## Protein DCL homolog, chloroplastic (DCL) in Arabidopsis thaliana

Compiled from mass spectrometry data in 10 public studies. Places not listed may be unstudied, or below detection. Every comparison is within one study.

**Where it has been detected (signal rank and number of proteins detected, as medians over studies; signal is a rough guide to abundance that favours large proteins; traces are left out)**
* whole plant [rank 3100 of 8500 (2 studies, 1700 to 4600)]
* shoot [rank 2700 of 5200 (2 studies, 2300 to 3100)]
* seedling [rank 2800 of 5100 (6 studies, 2100 to 4100)]

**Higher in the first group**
* seeds of Arabidopsis thaliana accession Col-0 | imbibed (48 h) vs after-ripened seeds, monosomal fraction | quantified only in Col IM mono (n=3)

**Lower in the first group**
* seeds of Arabidopsis thaliana accession Cvi-0 vs seeds of Arabidopsis thaliana accession Col-0 | Cvi-0 vs Col-0, imbibed seeds, monosomal fraction | 3.1-fold (n=3)
* Arabidopsis thaliana Col-0 plants | carbon starvation vs control with carbon | 3.7-fold (n=4)
* Arabidopsis thaliana plants | nitrogen starvation vs control with nitrogen, in atg5 knockout | quantified only in atg5 control (n=4)
* Arabidopsis thaliana plants | nitrogen starvation vs control with nitrogen, in atg7 knockout | quantified only in atg7 control (n=4)
* Arabidopsis thaliana plants | nitrogen starvation vs control with nitrogen, in atg8 nine-gene mutant | quantified only in atg8 control (n=4)